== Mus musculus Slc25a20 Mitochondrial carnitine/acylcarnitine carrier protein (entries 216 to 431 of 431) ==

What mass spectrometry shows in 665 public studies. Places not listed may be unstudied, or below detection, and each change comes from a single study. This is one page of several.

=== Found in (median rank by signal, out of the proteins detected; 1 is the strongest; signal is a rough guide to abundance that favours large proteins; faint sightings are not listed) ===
* bone marrow neutrophils | no. 2300 of 4000 (3 studies, 1400 to 2400)
* activated CD4+ T cells | no. 2500 of 4600 (2 studies, 2200 to 2900)
* lens | no. 2100 of 3100 (2 studies, 1900 to 2200)
* J774A.1 cells | no. 2900 of 5900 (1 study)
* embryo | no. 2800 of 5400 (2 studies, 2300 to 3300)
* naive CD4+ T cells | no. 2500 of 4500 (1 study)
* primary myoblasts | no. 2400 of 4100 (1 study)
* lineage-negative bone marrow cells | no. 2400 of 4000 (1 study)
* bone marrow monocytes | no. 2500 of 4100 (1 study)
* muscle stem cells | no. 3000 of 5900 (2 studies, 2700 to 3300)
* RAW264.7 cells | no. 2900 of 5300 (3 studies, 2400 to 2900)
* preMegE bone marrow progenitors | no. 2600 of 4200 (1 study)
* pericytes | no. 2800 of 5000 (1 study)
* hematopoietic progenitor cells | no. 3200 of 6600 (1 study)
* osteoclasts | no. 2400 of 3400 (1 study)
* preCFU-E bone marrow progenitors | no. 2700 of 4400 (1 study)
* Pfa1 cells | no. 2700 of 4100 (1 study)
* T-cell blasts | no. 2700 of 4100 (1 study)
* Paneth cells | no. 2900 of 4600 (1 study)
* NIH-3T3 cells | no. 3200 of 5500 (2 studies, 2800 to 3500)
* BMA3.1A7 cells | no. 3200 of 5500 (1 study)
* liver endothelial cells | no. 2800 of 4100 (1 study)
* ML-1 cells | no. 3600 of 7000 (1 study)
* neocortex | no. 3100 of 5100 (1 study)
* blood progenitor cells | no. 4000 of 8300 (1 study)
* anterior presomitic mesoderm | no. 3900 of 7500 (1 study)
* head | no. 3400 of 5800 (1 study)
* posterior presomitic mesoderm | no. 3900 of 7400 (1 study)
* Th2 cells | no. 3800 of 7200 (2 studies, 2800 to 4900)
* immortalized macrophages | no. 3200 of 4900 (1 study)
* AML cells | no. 3400 of 5600 (1 study)
* Paneth cells (Mus musculus with Salmonella enterica) | no. 3100 of 4600 (1 study)
* MIN6 cells | no. 4300 of 8300 (1 study)
* somites | no. 4300 of 7500 (1 study)
* Hepa 1-6 cells | no. 4500 of 7800 (1 study)
* pluripotent stem cells | no. 4300 of 7000 (1 study)

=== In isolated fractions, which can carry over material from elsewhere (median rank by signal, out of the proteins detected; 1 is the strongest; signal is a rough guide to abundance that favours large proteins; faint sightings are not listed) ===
* testis, extracellular vesicles | no. 13 of 500 (1 study)
* brown adipocytes, mitochondria | no. 91 of 3200 (1 study)
* embryonic stem cells, cell surface | no. 61 of 1000 (1 study)
* heart, integral membranes | no. 65 of 1100 (1 study)
* brown adipose tissue, mitochondria | no. 83 of 1100 (7 studies, 55 to 110)
* heart, decellularized extracellular matrix | no. 150 of 2600 (1 study)
* heart, membranes | no. 200 of 3800 (2 studies, 180 to 210)
* heart left ventricle, soluble fraction | no. 200 of 3800 (1 study)
* skeletal muscle, integral membranes | no. 140 of 1100 (1 study)
* liver, membranes | no. 270 of 3500 (1 study)
* heart, mitochondria | no. 140 of 890 (12 studies, middle half 130 to 160)
* liver, mitochondria | no. 190 of 1500 (8 studies, middle half 180 to 270)
* kidney, integral membranes | no. 230 of 1700 (1 study)
* skeletal muscle, mitochondria | no. 180 of 1000 (1 study)
* urinary bladder, integral membranes | no. 250 of 1800 (1 study)
* hippocampus, autophagic vesicles | no. 280 of 1800 (1 study)
* skeletal muscle, soluble fraction | no. 370 of 3100 (1 study)
* kidney, mitochondria | no. 270 of 1600 (1 study)
* lung, integral membranes | no. 330 of 2200 (1 study)
* intestine, integral membranes | no. 310 of 1900 (1 study)
* spleen, integral membranes | no. 360 of 2200 (1 study)
* kidney, extracted fraction | no. 370 of 2300 (1 study)
* primary hepatocytes, insoluble fraction | no. 370 of 2200 (1 study)
* liver, cytoplasm | no. 650 of 6600 (1 study)
* intestinal organoids, mitochondria | no. 440 of 2700 (1 study)
* splenic dendritic cells, intracellular compartment | no. 380 of 1500 (1 study)
* bone marrow, membranes | no. 990 of 8500 (1 study)
* brain, mitochondria | no. 610 of 2500 (2 studies, 310 to 900)
* brain, membranes | no. 780 of 4000 (2 studies, 550 to 1000)
* gonadal white adipocytes, culture medium | no. 1000 of 6900 (1 study)
* C2C12 cells, nucleus | no. 1000 of 5800 (1 study)
* mesothelial cells, membranes | no. 1000 of 6000 (1 study)
* neocortex, polysomes | no. 590 of 2000 (1 study)
* gastrocnemius muscle, soluble fraction | no. 890 of 4300 (1 study)
* frontal cortex, synaptosomes | no. 760 of 3000 (1 study)
* brain microvessels, microvascular fragments | no. 1400 of 9100 (1 study)
* lung, extracellular vesicles | no. 990 of 3600 (1 study)
* embryonic fibroblasts, membranes | no. 1000 of 3700 (1 study)
* hippocampus, synaptosomes | no. 1600 of 8100 (1 study)
* small intestinal epithelial cells, membranes | no. 1500 of 6400 (1 study)
* retina, membranes | no. 1300 of 4200 (1 study)
* striatum, synaptosomes | no. 2000 of 7800 (1 study)
* embryonic stem cells, nucleus | no. 1900 of 6700 (1 study)
* cerebral cortex, synaptoneurosomes | no. 2300 of 8600 (1 study)
* cerebral cortex, synaptosomes | no. 2300 of 8100 (1 study)

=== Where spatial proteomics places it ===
* mitochondrion | cortical neurons, primary neurons, liver, E14TG2a cells

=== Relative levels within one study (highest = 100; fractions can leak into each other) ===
* brown adipose tissue mitochondria 100, heart mitochondria 28, liver mitochondria 24, kidney mitochondria 7
* right ventricle 100, left atrium 44, right atrium 35, left ventricle 27
* liver 100, kidney 55, brain 18
* kidney 100, lung 31, spleen 5, thymus 1
* blastocyst 100, morula 71, 8-cell embryo 69, 4-cell embryo 48, down to late 1-cell embryo 37
* cultured microglia 100, microglia 31, BV-2 cells 24
* liver 100, kidney 50, brain 20
* heart 100, liver 46, gonadal adipose tissue 37, subcutaneous white adipose tissue 34, down to spleen 11
* fractions of 4T1 cells: motile vesicles 100, blebbisomes 82, 2800 g pellet 79, large extracellular vesicles 16, down to small extracellular vesicles 1

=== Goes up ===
* adipocyte-derived extracellular vesicles from epididymal white adipose tissue of male C57BL/6J mice, isolated by ultracentrifugation; obese vs lean mice, ultracentrifugation-isolated AdEVs: 1.7x (n=4)
* aorta of Ldlr-deficient mice; high-fat diet vs regular chow diet, 6 months: 1.9x (n=4)
* blastocysts from C57BL/6J female x PWK/PhJ male mice, cultured in vitro from 8-cell embryos vs full-grown oocytes of C57BL/6J female mice; blastocyst vs full-grown oocyte: 1.8x (n=2)
* sorted CD45-intermediate B220-intermediate IgM-negative pro- and pre-B cell precursors from bone marrow of mice; leukemia with heterozygous mutant IL7R vs control pro/pre-B cells: 2.5x (n=3)
* crude mitochondrial fraction from brown adipose tissue of adult mice; cold (6 °C) for 7 days vs thermoneutrality (30 °C): 1.6x (n=3)
* C2C12 mouse myoblast cells; Zbed6 knockout vs wild type: 2x
* EpCAM+ colonic epithelial cells sorted from distal colon of C57BL/6 mice; C. rodentium-attached vs non-attached cells, wild-type infection at 6 dpi: 1.6x (n=3)
* mouse embryonic fibroblasts and early iPSC colonies during reprogramming with Yamanaka factors; CYLD-deficient vs wild-type, day 3 of reprogramming: 2.2x (n=3)
* mouse embryonic fibroblasts and early iPSC colonies during reprogramming with Yamanaka factors; CYLD-deficient vs wild-type, day 4 of reprogramming: 1.7x (n=3)
* 46C mouse embryonic stem cells; 2i + LIF medium vs serum + LIF medium: 2.6x (n=2)
* mouse CCE embryonic stem cells; Lsd1 knockout vs wild type: 1.6x (n=4)
* gastrocnemius muscle of adult male mice; COX10 knockout vs wild type: 1.8x (n=3)
* neutrophils differentiated from mouse Hoxb8 cells for 4 days vs mouse Hoxb8 cell-derived progenitors, before differentiation; day 4 neutrophils vs day 0 progenitors, control cells: 3.5x (n=3)
* mini-gut organoids grown from mouse Lgr5+ intestinal stem cells in Matrigel; differentiated enterocyte-like state (Wnt inhibition with IWP-2) vs crypt-like state (Wnt stimulation with CHIR99021): 3x (n=3)
* mini-gut organoids grown in Matrigel from mouse Lgr5+ intestinal stem cells; differentiated (Wnt inhibition, IWP-2) vs crypt-like (Wnt stimulation, CHIR99021): 3x (n=3)
* cultured mouse keratinocytes co-cultured with dermal fibroblasts; Foxn1 overexpression vs GFP control, both in hypoxia: 1.5x
* kidney of C57BL/6J mice; 4 weeks vs 1 week of age: 1.8x (n=10)
* liver tissue of adult male C57BL/6N mice on a chow diet; IMT vs vehicle, both on a chow diet: 1.6x (n=3)
* liver tissue of adult male C57BL/6N mice on a high-fat diet; IMT vs vehicle, both on a high-fat diet: 1.8x (n=3)
* ultrapure mitochondria isolated from liver of adult male C57BL/6N mice on a chow diet; IMT vs vehicle, both on a chow diet: 2.1x (n=3)
* ultrapure mitochondria isolated from liver of adult male C57BL/6N mice on a high-fat diet; IMT vs vehicle, both on a high-fat diet: 2x (n=3)
* liver of female Lal-/- (lysosomal acid lipase-deficient) mice; lanifibranor (30 mg/kg, 21 days) vs vehicle: 3.2x (n=4)
* quiescent primary lung fibroblasts from mice, grown to confluence in culture; 32 °C vs 37 °C, both in 350 mOsm/l medium: 1.3x (n=2)
* cultured primary mouse mast cells; IgE, IL-4 and IL-33 vs untreated: 1.8x (n=4)
* mouse embryonic fibroblast (MEF) cells; osmotic stress (sucrose 450 mosm/L, 24 h) vs control medium, both mock transfected: 1.5x (n=5)
* oocyte-like cells (mini-oocytes) induced in culture from mouse embryonic stem cells vs fully grown oocytes collected from ovaries of mice; 4F mini-oocytes (day 21) vs in vivo fully grown oocytes: 1.9x (n=3)
* oocyte-like cells (mini-oocytes) induced in culture from mouse embryonic stem cells vs fully grown oocytes collected from ovaries of mice; 8F mini-oocytes (day 21) vs in vivo fully grown oocytes: 1.9x (n=3)
* primary hepatocytes isolated from liver of adult male C57BL/6NTac mice and 2D-cultured vs liver of adult male C57BL/6NTac mice; 24 h 2D culture of primary hepatocytes vs whole liver: 3.3x (n=8)
* primary myoblasts isolated from mouse gastrocnemius muscle and expanded in culture; ERK inhibitor (24 h) vs DMSO: 1.8x (n=3)
* mouse RAW264.7 macrophage cell line; IL-4 (48 h) vs untreated: 2.3x (n=3, technical repeats)
* small intestinal crypts of young mice; dietary restriction vs ad libitum feeding: 1.5x (n=4)
* synaptic membrane fraction from striatum of mice; glutamatergic neuron-specific Fbxo7 knockout vs wild type: 1.9x (n=3)
* subcutaneous white adipose tissue of adult male C57BL/6 mice; high-fat diet vs control diet: 1.5x (n=6)
* subcutaneous white adipose tissue of male C57BL/6J mice; cold (5 °C) vs thermoneutral (30 °C), 3 weeks: 8.3x (n=5)
* triceps muscle of mice; exercise training vs sedentary: 1.5x (n=5)
* white adipose tissue of mice; 5% protein vs 20% protein diet, both high-carbohydrate, wild type: 4.6x (n=4)

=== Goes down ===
* 3T3-L1 adipocytes differentiated in culture; Lactobacillus reuteri lysate vs untreated, day 8 of differentiation: 3.1x (n=4)
* aorta segments of adult male Apoe-/- mice; angiotensin II infusion vs saline: 1.6x (n=48)
* primary B cells from mouse lymph nodes, activated in culture; LPS + IL-4 stimulation vs naive: 1.7x (n=3)
* primary B cells from mouse lymph nodes; activated vs naive: 2.3x (n=3)
* splenic CD23+ B cells from mice, purified and stimulated in vitro; TLR9 ligand added vs none, in wild-type B cells stimulated with anti-IgM and anti-CD40: 1.5x (n=4)
* splenic CD23+ B cells from mice, purified and stimulated in vitro; TLR9 ligand added vs none, in Rock1 knockout B cells stimulated with anti-IgM and anti-CD40: 1.5x (n=4)
* B cells purified from lymph nodes of adult C57BL/6 mice; anti-CD40 + IL-4 (40 h) vs naive: 1.6x (n=3)
* B cells purified from lymph nodes of adult C57BL/6 mice; anti-IgM (40 h) vs naive: 2x (n=3)
* B cells purified from lymph nodes of adult C57BL/6 mice; anti-IgM + anti-CD40 (40 h) vs naive: 2.2x (n=3)
* B cells purified from lymph nodes of adult C57BL/6 mice; anti-IgM + anti-CD40 + IL-4 (40 h) vs naive: 2.2x (n=3)
* B cells purified from lymph nodes of adult C57BL/6 mice; anti-IgM + IL-4 (40 h) vs naive: 2x (n=3)
* blood neutrophils from adult mice with DSS-induced colitis; Wnt5a/Wnt5b double knockout vs wild type, both given DSS: 1.5x (n=3)
* CD8+ T cells from wild-type mice; CD3/CD28 stimulation for 48 h vs not stimulated, Foxk1 knockout: 1.8x (n=4)
* FFPE colon tissue of mice; DSS colitis vs untreated: 1.9x (n=3)
* EpCAM+ colonic epithelial cells sorted from distal colon of C57BL/6 mice; wild-type C. rodentium-attached cells (6 dpi) vs uninfected: 2.1x (n=3)
* EpCAM+ colonic epithelial cells sorted from distal colon of C57BL/6 mice; CRM12 C. rodentium-attached cells (6 dpi) vs uninfected: 1.9x (n=3)
* in vitro activated cytotoxic T lymphocytes from mouse, maintained in IL-2; Usp30 knockout vs wild type, IL-2 maintained: 3.5x (n=4)
* in vitro activated cytotoxic T lymphocytes from mouse, maintained in IL-2; Usp30 knockout vs wild type, both restimulated with anti-CD3 for 4.5 h: 2.8x (n=4)
* in vitro activated cytotoxic T lymphocytes from mouse, maintained in IL-2; Usp30 knockout vs wild type, both restimulated with anti-CD3 for 4.5 h plus cycloheximide: 2.5x (n=4)
* mouse embryonic stem cells (E14TG2a) differentiated towards epiblast-like cells; 24 h of epiblast-like cell induction vs untreated: 2.1x (n=4)
* mouse embryonic stem cells (E14TG2a) differentiated towards epiblast-like cells; 48 h of epiblast-like cell induction vs untreated: 4.3x (n=4)
* mouse embryonic stem cells (E14TG2a) differentiated towards epiblast-like cells; 72 h of epiblast-like cell induction vs untreated: 11x (n=4)
* mouse E14Tg2a embryonic stem cells; serum/LIF steady state vs 2iL ground state: 3.9x (n=3)
* mouse E14Tg2a embryonic stem cells; epiblast-like stem cells (72 h) vs 2iL ground state: 2.3x (n=3)
* mouse E14Tg2a embryonic stem cells; 2iL to serum/LIF for 3 days vs 2iL: 1.6x (n=3)
* mouse E14Tg2a embryonic stem cells; 2iL to serum/LIF for 7 days vs 2iL: 1.9x (n=3)
* female 1.8 XX mouse embryonic stem cells; XO vs XX wild type: 2.1x (n=6)
* mouse embryonic stem cell lines cultured in 2i medium without feeders; NOD vs B6 strain background: 1.4x (n=9)
* mouse CCE embryonic stem cells; wild-type LSD1 rescue vs Lsd1 knockout: 1.5x (n=4)
* mouse CCE embryonic stem cells; catalytic-mutant LSD1 (A540E/K662A) rescue vs Lsd1 knockout: 1.8x (n=4)
* epiblast-like cells differentiated for 48 h from mouse J1 embryonic stem cells vs naive mouse J1 embryonic stem cells cultured in 2i/LIF; epiblast-like cells (48 h differentiation) vs naive embryonic stem cells, both wild type: 3.5x (n=3)
* gastrocnemius muscle of adult male mice; muscle-specific Taz knockout vs wild type, both on high-fat control diet: 1.6x (n=5)
* gastrocnemius muscle of adult male mice; muscle-specific Taz knockout vs wild type, both on high-fat diet with fish oil: 1.7x (n=4)
* mouse embryonic stem cell-derived gastruloids; 48 h vs 0 h: 1.7x (n=3)
* mouse embryonic stem cell-derived gastruloids; 72 h vs 0 h: 2.6x (n=3)
* mouse embryonic stem cell-derived gastruloids; 96 h vs 0 h: 2.7x (n=3)
* mouse embryonic stem cell-derived gastruloids; 120 h vs 0 h: 2.8x (n=3)
* medium conditioned for 24 h by gonadal white adipose tissue adipocytes from high-fat-diet-fed mice; medium from Atg7 knockout adipocytes vs medium from wild type adipocytes, both on high-fat diet: 1.7x (n=4)
* heart tissue of mice; heterozygous Chchd10 mutant knock-in vs wild type: 3x (n=4)
* heart tissue of mice; Barth syndrome model vs wild type, both given solvent: 2x (n=3)
* hearts of mice; AAV wild-type Rbm20 vs PBS, in wild-type mice: 1.5x (n=4)
* hearts of mice; Rbm20-R636Q homozygous (DCM) vs wild type, both given PBS: 1.5x (n=4)
* NP-40 soluble fraction of left ventricles of 14-17 week old mice; Rbm20 P635L knock-in vs wild type: 1.8x (n=6)
* NP-40 soluble fraction of left ventricles of 14-17 week old mice; Rbm20 R636Q knock-in vs wild type: 1.9x (n=6)
* immortalized mouse macrophages (wild type); LPS (24 h) vs untreated: 1.6x (n=3)
* immortalized mouse macrophages with CRISPR MARCKS knockout; LPS (6 h) vs untreated, in MARCKS knockout cells: 3.4x (n=3)
* immortalized mouse macrophages with CRISPR MARCKS knockout; LPS (24 h) vs untreated, in MARCKS knockout cells: 3.1x (n=3)
* intestinal epithelial cells isolated from the colon of mice; wild-type Citrobacter rodentium infection vs uninfected: 1.9x (n=2)
* kidney of adult mice; unilateral ureteral obstruction vs sham operation: 6.2x (n=5)
* liver of C57BL/6N-background mice; Apc/Smad4 intestinal cancer cachexia vs wild-type littermates, males: 1.4x (n=2)
* liver of male C57BL/6 mice; CCl4 vs olive oil control: 1.3x (n=3)
* livers of adult female mice after 24 h fasting; hepatocyte Tsc1 knockout vs wild type: 1.3x (n=4)
* livers of adult female mice after 24 h fasting; hepatocyte Tsc1 knockout with RagA GTP vs wild type: 1.7x (n=4)
* cytoplasmic fraction of livers from 3-month-old C57BL/6 mice; hepatocyte-specific Atg7 knockout vs control: 1.7x
* oocytes isolated from mouse ovaries; postnatal day 5 vs day 2: 1.8x (n=6)
* right ventricle of mice; Pkp2 conditional knockout vs control: 1.6x (n=5)
* laser-microdissected type I fibers of soleus and tibialis anterior muscle from mice; homozygous R349P desmin knock-in vs wild type, type I fibers: 2.1x (n=3)

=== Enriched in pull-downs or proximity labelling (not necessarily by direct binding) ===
* streptavidin pull-downs of biotinylated proteins from isolated cortical blood vessels of adult mice with astrocyte-specific AAV expression; astrocyte TurboID endfoot pull-down vs tdTomato control pull-down, both LPS-injected: quantified only in TurboID LPS (n=3)
* APEX2 proximity-labelling streptavidin pull-downs from mouse C2C12 myoblasts; Twinkle-K320E-APEX2 vs empty vector: quantified only in K320E-APEX2 (n=3)
* pull-downs with recombinant human FLNc domains from lysates of differentiated mouse C2 myotubes; FLNc d18-21 pull-down vs FLNc d1-3 pull-down: quantified only in FLNc d18-21 bait (n=5)
* streptavidin pull-downs of mitochondrial proximity-labeled proteins from dissociated kidney cells of healthy C57BL/6 mice; photocatalyst CAT-S labeling vs no-catalyst control: 2.6x (n=3)
* streptavidin enrichments from pieces of mouse liver incubated with clickable probes; probe 3aa-labelled enrichment vs no-probe control: 4.1x (n=6)
* sciatic nerve axoplasm of mice, pulled down with biotinylated RNA; B2 SINE 5' fragment RNA pull-down vs biotin-only pull-down: 3x (n=3)

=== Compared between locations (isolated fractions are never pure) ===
* extracellular vesicles from mouse 4T1 breast cancer cells; MoVes vs small EVs: 120x higher (n=3)
* extracellular vesicles from mouse 4T1 breast cancer cells; MoVes vs large EVs: 5.3x higher (n=3)
* Mus musculus; brain capillary fraction vs whole brain lysate: 3.6x higher (n=4)
* Mus musculus; isolated brain endothelial cells vs full brain tissue: 2.8x higher (n=4)
* Mus musculus; GFP-positive interneurons vs GFP-negative cells, both sham: 1.8x lower (n=6)
* FACS-sorted cells from mouse embryonic stem cell-derived gastruloids; BFP-positive vs reporter-negative cells: 3.5x higher (n=3)
* Mus musculus mitochondria; heart vs brown adipose tissue: 3.2x lower (n=5)
* Mus musculus mitochondria; heart vs skeletal muscle mitochondria, fed: 1.7x higher (n=5)
* Mus musculus; villi vs crypts, both pair-fed: 2.8x higher (n=7)
* Mus musculus mitochondria; kidney vs liver: 3.3x lower (n=5)
* Mus musculus; kidney vs brain: 3.1x higher (n=2)
* Mus musculus; kidney vs brain: 2.5x higher (n=2)
* Mus musculus nuclear extract; kidney vs liver, ZT4: 3.3x lower (n=3)
* Mus musculus nuclear extract; kidney vs liver, ZT7: 2.5x lower (n=3)
* Mus musculus; liver vs brain: 5.6x higher (n=2)
* Mus musculus liver; pericentric heterochromatin vs whole nuclei, liver: quantified only in liver nuclei (n=3)
* Mus musculus; liver vs brain: 5.1x higher (n=2)
* Mus musculus; lung vs kidney: 3.6x lower (n=3)
* Mus musculus membranes; lung vs liver: 2.4x lower (n=3)
* Mus musculus nuclear extract; lung vs liver, ZT7: 4.1x lower (n=3)
* Mus musculus nuclear extract; lung vs liver, ZT10: 4.6x lower (n=3)
* heart tissue of mice; right atrium vs right ventricle: 2.7x lower (n=3)
* myosin-heavy-chain-immunolabeled, laser-microdissected skeletal muscle fibers from soleus and tibialis anterior of wild-type mice; type IIb vs type I fibers: 1.7x lower (n=15)
* myosin-heavy-chain-immunolabeled, laser-microdissected skeletal muscle fibers from soleus and tibialis anterior of wild-type mice; type IIx vs type IIb fibers: 1.7x higher (n=13)
* Mus musculus; epithelial cell-enriched fraction vs whole jejunum tissue: 1.8x higher (n=9)
* Mus musculus; thymus vs spleen: 4.9x lower (n=3)